Title: Forkhead box protein O1 (Foxo1) in Mus musculus [Q9R1E0]

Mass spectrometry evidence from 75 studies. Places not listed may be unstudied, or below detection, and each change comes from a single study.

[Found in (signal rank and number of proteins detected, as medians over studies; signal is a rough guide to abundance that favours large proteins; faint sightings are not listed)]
- ovary; rank 2400 of 6900 (2 studies, 1900 to 2900)
- γδT17 cells; rank 2300 of 6100 (1 study)
- B cells; rank 2300 of 6000 (3 studies, 1900 to 3600)
- lymph node T cells; rank 2600 of 7000 (1 study)
- bone marrow pro/pre-B cells; rank 2100 of 4200 (1 study)
- pre-B cells; rank 1800 of 3000 (2 studies, 1700 to 1900)
- naive CD4+ T cells; rank 2200 of 3800 (2 studies, 2100 to 2400)
- spermatogonia; rank 3200 of 7300 (1 study)
- spleen B cells; rank 2900 of 5900 (2 studies, 2300 to 3400)
- CD8+ T cells; rank 3200 of 6900 (9 studies, middle half 3100 to 3500)
- spleen T cells; rank 2300 of 3300 (1 study)
- activated splenocytes; rank 2800 of 5000 (1 study)
- T cells; rank 3100 of 6100 (3 studies, 2200 to 4700)
- Pfa1 cells; rank 2600 of 4100 (1 study)
- muscle stem cells; rank 3400 of 6900 (1 study)
- embryonic stem cells; rank 3000 of 4900 (3 studies, 1800 to 3500)
- pancreatic cancer cells; rank 3800 of 7100 (1 study)
- liver; rank 3700 of 6600 (5 studies, 1800 to 5400)
- CD4+ T cells; rank 3800 of 7100 (6 studies, 2000 to 4700)
- mini-oocytes; rank 3600 of 6000 (1 study)
- colon epithelial cells; rank 3200 of 4700 (1 study)
- Th2 cells; rank 4000 of 7200 (2 studies, 3100 to 4900)
- bEnd.3 cells; rank 3500 of 5300 (2 studies, 3200 to 3800)
- spleen; rank 4600 of 8200 (6 studies, 2400 to 5400)
- striatum; rank 4800 of 8300 (2 studies, 4300 to 5400)
- Th17 cells; rank 4200 of 6000 (1 study)
- embryonic fibroblasts; rank 5100 of 8600 (2 studies, 4600 to 5600)
- fibroblasts; rank 5400 of 7900 (1 study)
- hippocampus; rank 5700 of 8400 (1 study)
- brain; rank 6300 of 9900 (1 study)
- glomeruli; rank 6600 of 9700 (1 study)

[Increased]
- TLR9 ligand added vs none, in wild-type B cells stimulated with anti-IgM and anti-CD40 — splenic CD23+ B cells from mice, purified and stimulated in vitro — 1.8x (n=4)
- TLR9 ligand added vs none, in Rock1 knockout B cells stimulated with anti-IgM and anti-CD40 — splenic CD23+ B cells from mice, purified and stimulated in vitro — 1.8x (n=4)
- 6-AN/Cys@ZIF-8 (24 h) vs untreated — mouse Hepa1-6 hepatoma cells — 1.7x (n=4)
- Ndufs4 knockout vs non-targeting control — allograft tumors of mouse melanoma cells grown in C57BL/6 mice — 1.3x (n=4)
- 4 weeks vs 1 week of age — spleen of C57BL/6J mice — 2.1x (n=10)

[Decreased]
- LPS + IL-4 stimulation vs naive — primary B cells from mouse lymph nodes, activated in culture — 5.3x (n=3)
- activated vs naive — primary B cells from mouse lymph nodes — 6.5x (n=3)
- LPS and IL-4 (24 h) vs naive — CD19+ B cells sorted from lymph nodes of adult C57BL/6 mice — 2.5x (n=3)
- anti-CD40 (40 h) vs naive — B cells purified from lymph nodes of adult C57BL/6 mice — 1.7x (n=3)
- anti-CD40 + IL-4 (40 h) vs naive — B cells purified from lymph nodes of adult C57BL/6 mice — 2.4x (n=3)
- anti-IgM (40 h) vs naive — B cells purified from lymph nodes of adult C57BL/6 mice — 4.5x (n=3)
- anti-IgM + anti-CD40 (40 h) vs naive — B cells purified from lymph nodes of adult C57BL/6 mice — 4x (n=3); this study has 2 more such comparisons
- CD3/CD28 activation for 24 h vs non-stimulated, empty vector — primary CD4+ T cells from mice transduced with an empty vector — 2.3x (n=4)
- CD3/CD28 activation for 48 h vs non-stimulated, empty vector — primary CD4+ T cells from mice transduced with an empty vector — 2.5x (n=4)
- CD3/CD28 stimulation for 48 h vs not stimulated, Foxk1 knockout — CD8+ T cells from wild-type mice — 2.3x (n=4)
- 120 h vs 0 h — mouse embryonic stem cell-derived gastruloids — quantified only in 0 h (n=3)
- hepatocyte Tsc1 knockout with RagA GTP vs wild type — livers of adult female mice after 24 h fasting — 1.3x (n=4)
- IgE, IL-4 and IL-33 vs untreated — cultured primary mouse mast cells — 1.9x (n=4)
- 24 h 2D culture of primary hepatocytes vs whole liver — primary hepatocytes isolated from liver of adult male C57BL/6NTac mice and 2D-cultured vs liver of adult male C57BL/6NTac mice — 6.9x (n=8)

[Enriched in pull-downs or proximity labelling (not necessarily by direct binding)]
- biotin-labelled p300 proximity pull-down vs no-biotin control — streptavidin pull-downs from mouse embryonic stem cells expressing a p300 proximity-labelling fusion — quantified only in Plus biotin (n=6)

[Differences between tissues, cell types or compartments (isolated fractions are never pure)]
- kidney vs liver, ZT7 — Mus musculus nuclear extract — 2.4x lower (n=3)

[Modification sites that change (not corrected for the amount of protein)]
- S284 phosphorylation (Q9R1E0): dexamethasone vs untreated, both insulin-stimulated — mouse 3T3-L1 adipocytes differentiated in culture — 3.3x higher (n=4)
- S284 phosphorylation (Q9R1E0): dexamethasone vs untreated, both unstimulated — mouse 3T3-L1 adipocytes differentiated in culture — 3.9x higher (n=4)
- S284 phosphorylation (Q9R1E0): HBSS starvation (1 h) vs fed DMEM, in ULK1-re-expressing cells — ULK1/ULK2 double knockout mouse embryonic fibroblasts — 1.6x higher (n=5)
- S284 phosphorylation (Q9R1E0): 72 h of epiblast-like cell induction vs untreated — mouse embryonic stem cells (E14TG2a) differentiated towards epiblast-like cells — 4.1x higher (n=4)
- S284 phosphorylation (Q9R1E0): 32 °C vs 37 °C, both in 350 mOsm/l medium — quiescent primary lung fibroblasts from mice, grown to confluence in culture — 1.6x higher (n=2)
- S300 phosphorylation (Q9R1E0): HBSS starvation (1 h) vs fed DMEM, in ULK1-re-expressing cells — ULK1/ULK2 double knockout mouse embryonic fibroblasts — 2.1x higher (n=5)
- S316 phosphorylation (Q9R1E0): insulin (100 nM, 10 min) vs no insulin, in control cells — mouse 3T3-L1 adipocytes differentiated in culture — 6.8x higher (n=6)
- S316 phosphorylation (Q9R1E0): insulin (100 nM, 10 min) vs no insulin, in chronic insulin-treated cells — mouse 3T3-L1 adipocytes differentiated in culture — 7.6x higher (n=4)
- S316 phosphorylation (Q9R1E0): insulin (100 nM, 10 min) vs no insulin, in dexamethasone-treated cells — mouse 3T3-L1 adipocytes differentiated in culture — 9.8x higher (n=4)
- S316 phosphorylation (Q9R1E0): insulin (100 nM, 10 min) vs no insulin, in TNF-treated cells — mouse 3T3-L1 adipocytes differentiated in culture — 14x higher (n=4); this study has 3 more such comparisons
- S316 phosphorylation (Q9R1E0): TrkC D240A;D242A knock-in vs wild type — cortex of 4-6 week-old mice — 1.3x higher (n=4)
- S326 phosphorylation (Q9R1E0): insulin (100 nM, 10 min) vs no insulin, in dexamethasone-treated cells — mouse 3T3-L1 adipocytes differentiated in culture — 4.4x lower (n=4)
- S326 phosphorylation (Q9R1E0): dexamethasone vs untreated, both unstimulated — mouse 3T3-L1 adipocytes differentiated in culture — 3x higher (n=4)
- S326 phosphorylation (Q9R1E0): 32 °C vs 37 °C, both in 350 mOsm/l medium — quiescent primary lung fibroblasts from mice, grown to confluence in culture — 1.4x higher (n=2)
- S429 phosphorylation (Q9R1E0): dexamethasone vs untreated, both unstimulated — mouse 3T3-L1 adipocytes differentiated in culture — 2.5x higher (n=4)
- S467 phosphorylation (Q9R1E0): chronic insulin vs untreated, both insulin-stimulated — mouse 3T3-L1 adipocytes differentiated in culture — 1.6x higher (n=4)
- S467 phosphorylation (Q9R1E0): dexamethasone vs untreated, both insulin-stimulated — mouse 3T3-L1 adipocytes differentiated in culture — 3.7x higher (n=4)
- S467 phosphorylation (Q9R1E0): dexamethasone vs untreated, both unstimulated — mouse 3T3-L1 adipocytes differentiated in culture — 3.3x higher (n=4)
- S475 phosphorylation (Q9R1E0): dexamethasone vs untreated, both unstimulated — mouse 3T3-L1 adipocytes differentiated in culture — 3.4x higher (n=4)
- T464 phosphorylation (Q9R1E0): dexamethasone vs untreated, both insulin-stimulated — mouse 3T3-L1 adipocytes differentiated in culture — 6.6x higher (n=4)
- Y345 phosphorylation (Q9R1E0): insulin (100 nM, 10 min) vs no insulin, in dexamethasone-treated cells — mouse 3T3-L1 adipocytes differentiated in culture — 3.9x lower (n=4)
- Y345 phosphorylation (Q9R1E0): dexamethasone vs untreated, both unstimulated — mouse 3T3-L1 adipocytes differentiated in culture — 2.6x higher (n=4)